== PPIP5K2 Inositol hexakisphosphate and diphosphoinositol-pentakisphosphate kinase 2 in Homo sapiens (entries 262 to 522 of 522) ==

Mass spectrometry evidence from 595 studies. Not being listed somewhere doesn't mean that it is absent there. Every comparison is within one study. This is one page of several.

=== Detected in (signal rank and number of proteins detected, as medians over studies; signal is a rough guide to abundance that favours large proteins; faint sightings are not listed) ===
* SK-MEL-2 cells; rank 3300 of 6600 (1 study)
* germinal vesicle oocytes; rank 3200 of 6000 (1 study)
* OKF6/TERT1 cells; rank 2600 of 4100 (1 study)
* peripheral blood leukocytes; rank 2600 of 4100 (1 study)
* 293T cells (Homo sapiens with Severe acute respiratory syndrome coronavirus 2); rank 3600 of 7600 (1 study)
* colon cancer cells; rank 3200 of 6100 (1 study)
* Caco-2 cells (Homo sapiens with Severe acute respiratory syndrome coronavirus 2); rank 3300 of 6300 (2 studies, 2200 to 4400)
* microglia; rank 3500 of 7200 (1 study)
* CD4+CCR6+ T cells; rank 3000 of 5000 (1 study)
* KM12SM cells; rank 3400 of 6700 (1 study)
* mature monocyte-derived dendritic cells (Homo sapiens with human herpesvirus 2); rank 2600 of 3800 (1 study)
* monocyte-derived mature dendritic cells (Homo sapiens with Human alphaherpesvirus 1); rank 2600 of 3900 (1 study)
* hTERT RPE-1 cells; rank 3700 of 7800 (2 studies, 2100 to 5300)
* fibroblasts (Homo sapiens with human cytomegalovirus); rank 3400 of 6600 (1 study)
* peripheral blood AML blasts; rank 3100 of 5500 (1 study)
* A375 cells; rank 3300 of 6200 (10 studies, middle half 2900 to 3500)
* lung endothelial cells; rank 3900 of 8500 (1 study)
* iPSC-derived endothelial cells; rank 3500 of 6700 (1 study)
* breast tumor; rank 3500 of 6700 (1 study)
* neural progenitor cells; rank 3600 of 7300 (3 studies, 3500 to 3900)
* SK-N-BE(2) cells (Homo sapiens with Human alphaherpesvirus 3); rank 3200 of 5600 (1 study)
* brain organoids (Homo sapiens with Oropouche virus); rank 3100 of 5200 (1 study)
* pericytes (Homo sapiens with Human immunodeficiency virus 1 with Severe acute respiratory syndrome coronavirus 2); rank 3400 of 6500 (1 study)
* A549 cells (Homo sapiens with Influenza B virus); rank 3100 of 5300 (1 study)
* pancreatic neuroendocrine neoplasm; rank 3600 of 7000 (1 study)
* HepG2 cells; rank 3800 of 7700 (13 studies, middle half 3400 to 4400)
* U251 cells; rank 3500 of 6600 (2 studies)
* pericytes (Homo sapiens with Severe acute respiratory syndrome coronavirus 2); rank 3500 of 6500 (1 study)
* skin organoid epidermis; rank 3600 of 7100 (1 study)
* HEK293 cells; rank 3600 of 7200 (22 studies, middle half 2900 to 4500)
* aortic endothelial cells; rank 4000 of 8600 (1 study)
* exocrine pancreas; rank 3300 of 5800 (2 studies, 2800 to 3800)
* brain microvascular endothelial cells; rank 3500 of 6500 (2 studies)
* blood outgrowth endothelial cells; rank 4000 of 8300 (1 study)
* MD55A3 cells; rank 3800 of 7700 (1 study)
* liver endothelial cells; rank 4000 of 8400 (1 study)
* HUVEC; rank 3800 of 7500 (4 studies, 3300 to 4000)
* colon organoids; rank 3800 of 7500 (1 study)
* peripheral blood leukemia cells; rank 3300 of 5600 (3 studies, 2900 to 3400)
* cardiac endothelial cells; rank 4000 of 8400 (1 study)
* kidney endothelial cells; rank 4000 of 8500 (1 study)
* EA.hy926 cells; rank 3900 of 7900 (2 studies, 3200 to 4600)
* brain endothelial cells; rank 4100 of 8500 (1 study)
* aortic smooth muscle cells; rank 3200 of 5300 (1 study)
* THP-1 macrophages; rank 3300 of 5500 (6 studies, 2400 to 3900)
* HEK293 Flp-In cells; rank 4100 of 8400 (1 study)
* BE(2)-C cells; rank 3800 of 7400 (1 study)
* lung tumor; rank 3700 of 6800 (2 studies, 3400 to 4000)
* OVSAHO cells; rank 3100 of 5000 (1 study)
* memory T cells; rank 3300 of 5500 (1 study)
* metastatic pancreatic ductal adenocarcinoma tumor; rank 3700 of 7000 (1 study)
* HaCaT cells; rank 4100 of 8400 (3 studies, 2800 to 4300)
* cholangiocytes; rank 3900 of 7500 (1 study)
* hippocampal graft (Homo sapiens with Mus musculus); rank 3900 of 7600 (1 study)
* SW1990 cells; rank 3800 of 7000 (1 study)
* soleus muscle; rank 3400 of 5800 (1 study)
* urothelial cells; rank 3900 of 7500 (1 study)
* endothelial colony forming cells; rank 4100 of 8300 (1 study)
* SCaBER cells; rank 3300 of 5400 (1 study)
* valve interstitial cells; rank 3900 of 7600 (1 study)
* urothelial cells (Homo sapiens with BK polyomavirus); rank 3900 of 7500 (1 study)
* liver; rank 3800 of 7000 (3 studies, 3100 to 3900)
* OVCAR-8 cells; rank 3600 of 6300 (2 studies, 3100 to 4200)
* N/TERT keratinocytes; rank 3100 of 4700 (1 study)
* cervical squamous cell carcinoma cells; rank 3600 of 6300 (1 study)
* bladder cancer cell lines; rank 3200 of 4900 (1 study)
* KM12C cells; rank 3800 of 6800 (1 study)
* liver spheroids; rank 3500 of 5900 (1 study)
* MCF10A cells; rank 3900 of 7300 (4 studies, 1800 to 4100)
* kidney tubules; rank 3200 of 5000 (1 study)
* induced hepatocytes; rank 3500 of 5900 (1 study)
* colorectal cancer organoids; rank 3700 of 6300 (2 studies, 3300 to 4000)
* OECM-1 cells; rank 3800 of 6700 (1 study)
* granulosa cells; rank 3500 of 5700 (1 study)
* pancreatic tumor; rank 4300 of 8200 (2 studies, 3800 to 4800)
* DLD-1 cells; rank 4400 of 8900 (3 studies, 3900 to 4700)
* NCI-H660 cells; rank 4600 of 9500 (1 study)
* MDA-MB-468 cells; rank 3900 of 6700 (3 studies, 2000 to 4000)
* Flp-In 293 cells; rank 4100 of 7700 (1 study)
* KM12 cells; rank 3900 of 6700 (1 study)
* low-grade serous ovarian carcinoma cell lines; rank 3500 of 5500 (1 study)
* double-positive cells; rank 3600 of 5800 (1 study)
* DAOY cells; rank 3700 of 5900 (2 studies, 3400 to 4000)
* transplanted colon organoids; rank 3300 of 4700 (1 study)
* AC16 cells; rank 3900 of 6500 (2 studies, 3800 to 3900)
* naive T cells; rank 3500 of 5400 (1 study)
* H4 cells; rank 3400 of 5100 (1 study)
* neurons; rank 3700 of 5800 (1 study)
* 2-cell embryo; rank 3800 of 6100 (1 study)
* A375R cells; rank 3700 of 5600 (1 study)
* adrenal gland; rank 4100 of 6900 (2 studies, 2900 to 5300)
* gingival fibroblasts (Homo sapiens with Human alphaherpesvirus 1); rank 3500 of 5200 (1 study)
* BT-474 cells; rank 3800 of 6100 (3 studies, 1500 to 4000)
* breast; rank 3800 of 5900 (1 study)
* U-87 MG cells; rank 4400 of 7900 (2 studies, 3700 to 5100)
* OV81.2 cells; rank 4200 of 7200 (1 study)
* colorectal tumor; rank 5000 of 10000 (1 study)
* NCI-H2030 cells; rank 3900 of 6200 (1 study)
* esophagus; rank 3900 of 6000 (1 study)
* IGROV1 cells; rank 3600 of 5200 (1 study)
* iPSC-derived cardiomyocytes; rank 4700 of 8800 (2 studies, 4300 to 5100)
* PNT1A cells; rank 3700 of 5300 (1 study)
* patient-derived tumoroids; rank 4100 of 6600 (1 study)
* U2OS cells; rank 4400 of 7600 (7 studies, 3500 to 5300)
* kidney tubulointerstitium; rank 4200 of 6800 (1 study)
* Ewing sarcoma xenograft tumors (Homo sapiens with Mus musculus); rank 3800 of 5600 (1 study)
* DU145 cells; rank 4000 of 6000 (1 study)
* RCC4 cells; rank 4100 of 6300 (1 study)
* HMC3 cells; rank 4600 of 8200 (1 study)
* kidney cortex; rank 4100 of 6200 (1 study)
* HAP1 cells; rank 4400 of 7100 (9 studies, middle half 3300 to 4600)
* LNCaP cells; rank 4300 of 6600 (3 studies, 3800 to 4600)
* SKOV3-IP1 cells; rank 4300 of 6300 (1 study)
* cultured adipocytes; rank 4200 of 6000 (1 study)
* Calu-3 cells (Homo sapiens with Severe acute respiratory syndrome coronavirus 2); rank 4600 of 7400 (3 studies, 2700 to 4700)
* HPAC cells; rank 4200 of 6100 (1 study)
* SaOS-2 cells; rank 4500 of 7000 (1 study)
* intestinal organoid monolayers (Homo sapiens with microbial community); rank 4300 of 6300 (1 study)
* thoracic aorta; rank 4500 of 6800 (1 study)
* NCI-H1975 cells; rank 4900 of 7900 (1 study)
* T-REx-293 cells; rank 5200 of 8900 (1 study)
* pancreatic islets; rank 4600 of 6900 (1 study)
* MelJuSo cells; rank 4500 of 6700 (1 study)
* ovarian tumor; rank 5000 of 8100 (2 studies, 4800 to 5200)
* MCF7 and T47D cells; rank 4800 of 7400 (1 study)
* Calu-3 cells; rank 4900 of 7400 (2 studies, 4700 to 5000)
* SK-MEL-147 cells; rank 5000 of 8000 (1 study)
* retinal pigment epithelium; rank 4800 of 7100 (1 study)
* Flp-In T-REx 293 cells; rank 5200 of 8300 (1 study)
* gastric cancer cell lines; rank 5100 of 7500 (1 study)
* BLM cells; rank 5300 of 7700 (1 study)
* head and neck squamous cell carcinoma tumor; rank 5800 of 9200 (1 study)
* ARPE-19 cells; rank 5600 of 8300 (1 study)

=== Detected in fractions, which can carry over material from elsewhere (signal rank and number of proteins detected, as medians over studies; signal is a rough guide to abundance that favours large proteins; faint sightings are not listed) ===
* iPSC-derived motor neurons, synaptosomes; rank 500 of 3300 (1 study)
* K562 cells, NP-40-soluble fraction; rank 740 of 5400 (1 study)
* fibroblasts, cytosol; rank 1300 of 6100 (1 study)
* fibroblasts, cytosol (Homo sapiens with Murine respirovirus); rank 1400 of 5900 (1 study)
* fibroblasts, organelles (Homo sapiens with Murine respirovirus); rank 1700 of 6700 (1 study)
* fibroblasts, organelles; rank 1900 of 6700 (1 study)

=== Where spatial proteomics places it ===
* nucleus (UniProt gives cytoplasm and cytosol); U2OS cells, Flp-In 293 cells, CFBE41o- cells

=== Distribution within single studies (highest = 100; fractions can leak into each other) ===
* haematopoietic and lymphoid cancer cell lines 100, kidney cancer cell lines 77, pleura cancer cell lines 72, thyroid cancer cells 68, down to esophagus cancer cell lines 35
* BT-549 cells 100, HCC1187 cells 88, HCC1569 cells 85, SK-BR-3 cells 70, down to HCC1937 cells 48
* BT-549 cells 100, HCC2157 cells 71, MDA-MB-453 cells 69, SUM185PE cells 67, down to HCC1937 cells 43
* HT-29 cells 100, induced pluripotent stem cells 84, RKO cells 56
* TOM-1 cells cell surface 100, KOPN-8 cells cell surface 19, BEL-1 cells cell surface 9, BV-173 cells cell surface 6, down to SUP-B15 cells cell surface 3
* ME-1 cells 100, SKM-1 cells 94, Kasumi-1 cells 91, UT-7 cells 68, down to NB4 cells 25
* TMD5 cells 100, SUP-B15 cells 55, NALL-1 cells 53, LC4-1 cells 50, down to COG-LL-317 cells 24
* COR-L24 cells 100, TT cells 97, KYSE-270 cells 5, SU.86.86 cells 2
* SK-N-AS cells 100, Jurkat cells 71, HEK293T cells 41, CAL-33 cells 36
* SNU-182 cells 100, HuH-1 cells 94, SNU-387 cells 86, Huh7 cells 85, down to HuH-6 cells 34
* K562 cells 100, SK-MEL-2 cells 66, Jurkat cells 45, LPS141 cells 43, down to MCF7 cells 23
* PANC-1 cells 100, MIA PaCa-2 cells 91, AsPC-1 cells 87, Panc 10.05 cells 84, down to HPAC cells 26
* SNU-182 cells 100, HuH-1 cells 95, Huh7 cells 84, SNU-387 cells 84, down to Huh-6 cells 34
* NOMO-1 cells 100, K562 cells 60, MOLM-16 cells 38

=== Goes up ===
* human bone marrow reticulocytes vs human circulating reticulocytes isolated from peripheral blood | bone marrow (immature) reticulocytes vs circulating reticulocytes | 1.8× (n=4)
* human Calu-3 cells | SARS-CoV-2 infection (24 h) vs mock | 1.4× (n=3)
* human neural stem cells differentiated in culture for 14 days vs human neural stem cells in culture | 14 days of differentiation (PBS) vs undifferentiated | 1.5× (n=3)
* embryoid bodies differentiated from human hi12 iPSCs vs human hi12 induced pluripotent stem cells | embryoid bodies vs iPSCs | 1.4× (n=3)
* embryoid bodies differentiated from human H9 embryonic stem cells vs human H9 embryonic stem cells | embryoid body differentiation vs undifferentiated stem cells | 1.4× (n=3)
* human HEK293T cells | OX40L overexpression vs wild type | quantified only in OX40L cells (n=4)
* CD34-positive hematopoietic stem cells from mobilized peripheral blood of healthy donors, expanded in vitro | 14 days on 3D PDMS scaffolds vs day 0 | 1.5× (n=4)
* hepatic progenitor cells (day 9 of differentiation) derived from human embryonic stem cells | HNF4A DNA-binding domain deletion vs wild type, at day 9 | 2.4× (n=4)
* human HL-60 acute myeloid leukemia cells | venetoclax-azacitidine resistant subline vs parental | 2.4× (n=4)
* induced hepatocytes differentiated from human iPSCs in culture vs human induced pluripotent stem cells | induced hepatocytes vs iPSCs, both control | 1.7× (n=5)
* human hiPSC-derived Ngn2-induced neurons vs human hiPSCs | Ngn2-induced neurons (18 days) vs hiPSCs | 6.5× (n=2)
* H9 human embryonic stem cells differentiating into induced neurons by NGN2 induction | day 6 vs day 0 of neuronal differentiation | 1.4× (n=2)
* H9 human embryonic stem cells differentiating into induced neurons by NGN2 induction | day 8 vs day 0 of neuronal differentiation | 1.5× (n=2)
* H9 human embryonic stem cells differentiating into induced neurons by NGN2 induction | day 10 vs day 0 of neuronal differentiation | 1.8× (n=2)
* H9 human embryonic stem cells differentiating into induced neurons by NGN2 induction | day 12 vs day 0 of neuronal differentiation | 1.7× (n=2)
* human iPSC-derived NGN2-induced glial-free excitatory neurons (igNeurons) differentiated from iPSCs | 9 days of differentiation vs undifferentiated iPSCs | 2.1× (n=3)
* human iPSC-derived NGN2-induced glial-free excitatory neurons (igNeurons) differentiated from iPSCs | day 40 neurons vs undifferentiated iPSCs | 2.8× (n=3)
* human iPSC-derived cells carrying doxycycline-inducible NGN2, cultured feeder-free | day 7 of neuronal induction vs undifferentiated iPSCs | 3.1× (n=3)
* human iPSC-derived cells carrying doxycycline-inducible NGN2, cultured feeder-free | day 14 of neuronal induction vs undifferentiated iPSCs | 3.6× (n=3)
* human KOLF2.1J iPSCs differentiated into neurons in culture | day 7 of neuronal differentiation vs undifferentiated iPSCs | 1.8× (n=5)
* human KOLF2.1J iPSCs differentiated into neurons in culture | day 10 of neuronal differentiation vs undifferentiated iPSCs | 2.6× (n=5)
* human KOLF2.1J iPSCs differentiated into neurons in culture | day 14 of neuronal differentiation vs undifferentiated iPSCs | 3.2× (n=5)
* human KOLF2.1J iPSCs differentiated into neurons in culture | day 21 of neuronal differentiation vs undifferentiated iPSCs | 3.9× (n=5)
* human KOLF2.1J iPSCs differentiated into neurons in culture | day 28 of neuronal differentiation vs undifferentiated iPSCs | 4.1× (n=5)
* human NGN3-inducible iPSC-derived neurons (NGN3m line) differentiated in culture | day 5 vs day 3 of doxycycline-induced NGN3 differentiation | 1.6× (n=3)
* human KGN granulosa tumor cells | PUM2 siRNA vs non-targeting siRNA | 3× (n=3)
* liver tissue from patients with hepatocellular carcinoma | hepatocellular carcinoma tumor vs adjacent non-tumor tissue | 1.8× (n=124)
* human LM3 hepatocellular carcinoma cells | MALAT1 knockdown vs negative control | quantified only in MALAT1 knockdown (n=3)
* human LUHMES cells differentiated towards neurons in culture | day 15 of differentiation vs day 0, wild type | 3.6× (n=3)
* human pancreatic ductal adenocarcinoma cells | JWJ-01-306 (5 days) vs DMSO | 1.5× (n=3)
* human PC3 prostate cancer cells vs human RWPE-1 benign prostate epithelial cells | PC3 prostate cancer cells vs benign RWPE-1 cells, both in MEM | 1.5× (n=3)
* human SH-SY5Y neuroblastoma cells | retinoic acid in 3% FBS for 6 days vs undifferentiated | 1.7× (n=3)
* sonicate fluid from arthroplasty components removed at revision surgery from people | periprosthetic joint infection vs non-infectious arthroplasty failure | 2.4× (n=24)
* human pluripotent stem cells differentiating into cerebral organoids | 8 days vs 0 min of differentiation | 1.4× (n=4)

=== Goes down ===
* primary human brain astrocytes cultured from healthy cortical tissue | HIV-1 and SARS-CoV-2 co-infection vs mock | 1.3× (n=3)
* primary B cells isolated from human peripheral blood and cultured | EBV infection (2 days) vs uninfected | 1.3× (n=3)
* primary B cells isolated from human peripheral blood and cultured | EBV infection (4 days) vs uninfected | 1.3× (n=3)
* primary B cells isolated from human peripheral blood and cultured | EBV infection (14 days) vs uninfected | 1.4× (n=3)
* primary B cells isolated from human peripheral blood and cultured | EBV infection (28 days) vs uninfected | 1.5× (n=3)
* secreted proteins in conditioned medium of cultured human cells | STM METTL3 inhibitor vs DMSO | 1.4× (n=4)
* human HFF-1 foreskin fibroblasts | HCMV infection (72 h) vs mock, in wild-type cells | 1.9× (n=4)
* human imBMEP-A immortalized bone marrow erythroid progenitor cells | day 7 vs day 0 of differentiation | 1.9× (n=8)
* proliferative early-passage human IMR90 lung fibroblasts | DMAG-17 (3 days) vs untreated | 1.7× (n=3)
* human induced pluripotent stem cells differentiated into keratinocytes in culture | passage 0 vs day 17 of differentiation | 1.7× (n=5)
* human Ff-I01 iPSCs differentiated into hepatocyte-like cells in 2D culture | day 7 of differentiation vs day 0 iPSCs | 1.6× (n=3)
* human Ff-I01 iPSCs differentiated into hepatocyte-like cells in 2D culture | day 17 of differentiation vs day 0 iPSCs | 1.8× (n=2)
* human K029A melanoma cells | chronic BRAF-inhibitor resistant vs parental, both DMSO-treated | 1.5× (n=3)
* human LNCaP prostate cancer cells vs human RWPE-1 benign prostate epithelial cells | LNCaP prostate cancer cells vs benign RWPE-1 cells, both in MEM | 1.7× (n=3)
* human MDA-MB-231 breast cancer cells vs human MCF-10A breast epithelial cells | MDA-MB-231 triple-negative breast cancer cells vs non-tumorigenic MCF-10A cells | 2.4× (n=9)
* human MM.1S multiple myeloma cells | E14 (1 µM, 18 h) vs DMSO | 1.5× (n=4)
* mitochondria isolated from COX4I1-knockout human MOLM-13 leukemia cells | wild-type COX4I1 cDNA vs empty vector | 1.3× (n=3)
* primary human myotubes differentiated in culture from skeletal muscle myoblasts in serum-free medium | day 10 vs day 1 of differentiation, with IGF1 | 2.2× (n=4)
* PMA-differentiated human THP-1 macrophages vs human THP-1 cells | PMA-differentiated M0 macrophages vs undifferentiated THP-1 monocytes | 1.6× (n=3)
* human UM-Chor1 chordoma cells expressing Cas9 | TBXT-inhibiting DARPin D4 vs control DARPin E3_5, both with non-targeting sgRNA | 1.6× (n=3)
* human UM-Chor1 chordoma cells expressing Cas9 | TBXT-inhibiting DARPin D4 vs control DARPin E3_5, both with IGFBP3 knockout | 1.7× (n=3)

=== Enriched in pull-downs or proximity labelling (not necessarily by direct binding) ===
* streptavidin pull-downs of biotinylated proteins from human cells with doxycycline-inducible TurboID fusions | RAF1 K375M-TurboID vs GFP-TurboID, both in full medium | 2.3× (n=3)
* streptavidin pull-downs of biotinylated proteins from human cells with doxycycline-inducible TurboID fusions | RAF1 catalytic domain-TurboID vs GFP-TurboID, both in full medium | 2.6× (n=3)
* anti-HA pull-downs from human cultured cells arrested in mitosis with nocodazole and treated with BI-2536 | PLK1-3HA pull-down vs control pull-down | 5.4× (n=6)
* streptavidin pull-downs of BioID-labelled proteins from human Flp-In T-REx 293 cells | PIH1D1 BioID vs EGFP BioID, starvation | 2.4× (n=3)
* streptavidin pull-downs of biotinylated proteins from human Flp-In T-REx HEK293 cells | TurboID-SCAPER pull-down vs untagged cells, both with combretastatin A4 | 3.8× (n=2)
* BioID streptavidin pull-downs from human HEK293T cells | TRMT112-BirA* pull-down vs BirA* alone | 2.5× (n=5)

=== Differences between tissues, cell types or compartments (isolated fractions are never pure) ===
* Homo sapiens CD4+ T cells | nucleus vs cytosol, resting cells | 3.8× lower (n=3)
* Homo sapiens CD4+ T cells | membrane/organelle fraction vs cytosol, resting cells | 2.8× lower (n=3)
* Homo sapiens | fibroblasts vs iPSCs | 1.6× higher (n=3)
* Homo sapiens | foreskin fibroblasts vs H9 embryonic stem cells | 1.4× higher (n=3)
* Homo sapiens HEK293F cells | nuclear fraction vs cytoplasmic fraction | 1.9× lower (n=4)
* Homo sapiens iPSC-derived cortical neurons | neurites vs somata, wild-type ZNF804A | 2.2× higher (n=5)
* Homo sapiens | low-density vs normal-density neutrophils, both from G-CSF-treated donors | 2.9× lower (n=6)
* Homo sapiens | RKO cells vs iPSCs | 1.5× lower (n=3)

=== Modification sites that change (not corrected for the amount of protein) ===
* S1006 phosphorylation (O43314): human A549 cells | HBSS starvation (1 h) vs fed DMEM | 2× higher (n=6)
* S1006 phosphorylation (O43314): human cardiac myocytes (HCM) in culture | 10% serum (10 min) vs untreated | 2.6× lower (n=4)
* S1006 phosphorylation (O43314): human DLD-1 cells | 10% serum (10 min) vs untreated | 2.5× lower (n=4)
* S1006 phosphorylation (O43314): human NCI-H358 lung cancer cells | MRTX1257 (24 h) vs DMSO | 1.3× higher (n=4)
* S1006 phosphorylation (O43314): human retinal pigment epithelial cells | okadaic acid vs untreated | 1.3× lower (n=3)
* S1006 phosphorylation (O43314): human RPE1 epithelial cells | DYRK1B-SFB overexpression (doxycycline, 36 h) vs DYRK1B control line | 1.3× higher (n=2)
* S1006 phosphorylation (O43314): human RPE-1 retinal pigment epithelial cells | DYRK1A(WT)-SFB overexpression vs parental | 1.5× higher (n=4)
* S1006 phosphorylation (O43314): human RPE-1 retinal pigment epithelial cells | kinase-dead DYRK1A(K188R)-SFB vs wild-type DYRK1A-SFB overexpression | 1.5× lower (n=4)
* S1006 phosphorylation (O43314): human skin-derived mast cells cultured from skin | SCF (8 min) vs untreated | 6.8× lower (n=3)
* S1006 phosphorylation (O43314): human skin-derived mast cells cultured from foreskin tissue | SCF (8 min) vs untreated | 6.8× lower (n=3)
* S1006 phosphorylation (O43314): human pluripotent stem cells differentiating into cerebral organoids | 4 days vs 0 min of differentiation | 1.8× higher (n=4)
* S1006 phosphorylation (O43314): human pluripotent stem cells differentiating into cerebral organoids | 8 days vs 0 min of differentiation | 2.4× higher (n=4)
* S1013 phosphorylation (O43314): human foreskin fibroblast HFF-1 cells | monkeypox virus infection (24 h) vs mock | 1.6× higher (n=5)
* S1016 phosphorylation (O43314): human ML-1 cells | 10% serum (10 min) vs untreated | 1.9× higher (n=4)
* S1016 phosphorylation (O43314): human OVCAR5 ovarian cancer cells | cisplatin for 24 h vs untreated, V5 control cells | 2.2× higher (n=4)
* S1016 phosphorylation (O43314): human RPE-1 retinal pigment epithelial cells | DYRK1A(WT)-SFB overexpression vs parental | 2.2× higher (n=4)
* S1016 phosphorylation (O43314): human RPE-1 retinal pigment epithelial cells | kinase-dead DYRK1A(K188R)-SFB vs wild-type DYRK1A-SFB overexpression | 1.4× lower (n=4)
* S1091 phosphorylation (O43314): human cardiac myocytes (HCM) in culture | 10% serum (10 min) vs untreated | 11× higher (n=4)
* S1091 phosphorylation (O43314): human ML-1 cells | 10% serum (10 min) vs untreated | 18× higher (n=4)
* S1091 phosphorylation (O43314): human WM239a melanoma cells stably expressing BRAF V600E | trametinib (1 µM, 2 h) vs DMSO | 7.8× lower (n=4)
* S1108 phosphorylation (O43314): human MIA PaCa-2 cells | 10% serum (10 min) vs untreated | 3× higher (n=4)
* S1171 phosphorylation (O43314): differentiated human SGBS adipocytes at day 12 | 2 µM rosiglitazone vs solvent control | quantified only in solvent (n=4)
* S1171 phosphorylation (O43314): differentiated human SGBS adipocytes at day 12 vs human SGBS preadipocytes | differentiated adipocytes (solvent) vs preadipocytes | 4.4× lower (n=4)
* S1172 phosphorylation (O43314): human MIA PaCa-2 pancreatic cancer cells | MRTX1257 (24 h) vs DMSO | 1.4× higher (n=4)
* S1180 phosphorylation (O43314): human BL-2 Burkitt lymphoma cells | 30 min anti-IgM stimulation vs unstimulated, both with DMSO solvent | 1.5× higher (n=2)
* S38 phosphorylation (O43314): washed blood platelets from healthy adult volunteers | CRP-XL (10 µg/ml, 5 min) vs resting | 1.4× lower (n=5)
* S38 phosphorylation (O43314): left ventricle myocardium of adult humans | advanced heart failure vs non-failing control | 1.5× lower (n=8)
* S38 phosphorylation (O43314): human MM.1S multiple myeloma cells | z-VAD-FMK added to carfilzomib vs carfilzomib alone | 1.7× lower (n=3)
* S38 phosphorylation (O43314): human RPE-1 retinal pigment epithelial cells | kinase-dead DYRK1A(K188R)-SFB vs wild-type DYRK1A-SFB overexpression | 1.5× lower (n=4)
* S38 phosphorylation (O43314): differentiated human SGBS adipocytes at day 12 vs human SGBS preadipocytes | differentiated adipocytes (solvent) vs preadipocytes | 2.2× higher (n=4)
* S38 phosphorylation (O43314): human pluripotent stem cells differentiating into cerebral organoids | 4 days vs 0 min of differentiation | 1.4× higher (n=4)
* S38 phosphorylation (O43314): human pluripotent stem cells differentiating into cerebral organoids | 8 days vs 0 min of differentiation | 1.6× higher (n=4)
* S493 phosphorylation (O43314): human PANC-1 pancreatic carcinoma cells | vvDD-IL2 vaccinia virus infection vs mock | 1.5× lower (n=4)
* S982 phosphorylation (O43314): human A549 cells | HBSS starvation (1 h) vs fed DMEM | 3.9× lower (n=6)
* S982 phosphorylation (O43314): differentiated human SGBS adipocytes at day 12 | 2 µM rosiglitazone vs solvent control | 2.2× higher (n=4)
* T1183 phosphorylation (O43314): human BL-2 Burkitt lymphoma cells | 30 min anti-IgM stimulation vs unstimulated, both with DMSO solvent | 1.7× higher (n=2)
* T1219 phosphorylation (O43314): washed blood platelets from healthy adult volunteers | CRP-XL (10 µg/ml, 5 min) vs resting | 5.3× higher (n=5)
* Y1184 phosphotyrosine (O43314): human TMD8 lymphoma cells expressing BTK | pirtobrutinib vs DMSO in wild-type BTK cells | 1.4× lower (n=2)